**Oryza sativa Os01g0191500 protein (Os01g0191500) [Q5SNJ4]**

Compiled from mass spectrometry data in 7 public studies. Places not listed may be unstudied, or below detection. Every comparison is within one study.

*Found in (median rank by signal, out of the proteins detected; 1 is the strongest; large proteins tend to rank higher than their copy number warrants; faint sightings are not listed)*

shoot; #290 of 4300 (1 study)
shoot (Oryza sativa with Rhizoctonia solani); #290 of 4300 (1 study)
leaf; #440 of 7500 (3 studies, 140 to 540)
seed; #550 of 6000 (1 study)
cultured cells; #340 of 1900 (1 study)
seedling; #760 of 4200 (1 study)

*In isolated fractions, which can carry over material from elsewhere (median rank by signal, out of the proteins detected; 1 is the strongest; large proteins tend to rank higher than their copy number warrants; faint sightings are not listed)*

shoot, extracellular vesicles (Oryza sativa with Rhizoctonia solani); #150 of 3300 (1 study)
shoot, extracellular vesicles; #180 of 3900 (1 study)
chloroplasts, membranes; #130 of 440 (1 study)

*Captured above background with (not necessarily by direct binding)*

pull-down from GPX1-overexpressing line vs wild type [pull-downs from native extracts of 2-week-old rice seedlings]: 3x (n=3)

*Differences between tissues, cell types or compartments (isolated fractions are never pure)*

seed vs leaf [Oryza sativa]: 2.4x lower (n=3)